## PP_3909 Uncharacterized protein in Pseudomonas putida [Q88G17]

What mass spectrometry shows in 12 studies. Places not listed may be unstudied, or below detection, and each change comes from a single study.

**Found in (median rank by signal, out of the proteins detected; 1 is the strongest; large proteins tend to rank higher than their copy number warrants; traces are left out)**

- cultured cells [rank 1000 of 2000 (11 studies, middle half 910 to 1200)]

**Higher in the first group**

- Pseudomonas putida KT2440 cells | 50 uM PQQ vs DMSO, start-phase culture | 1.5x (n=4)

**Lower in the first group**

- Pseudomonas putida KT2440 wild-type strain cultures | acetate vs glucose as carbon source | 2x (n=3)
- Pseudomonas putida KT2440 wild-type cells carrying plasmid pTE518 | 1 g/L isoprenol vs glucose | 2.4x (n=2)
- Pseudomonas putida KT2440 engineered strain 2595 | 24 h vs 8 h in deepwell plates | 4x (n=3)
- Pseudomonas putida KT2440 engineered strain 2595 | 48 h vs 8 h in deepwell plates | 3.9x (n=3)
- Pseudomonas putida KT2440 engineered strain 2595 | 24 h vs 8 h in tubes | 1.8x (n=3)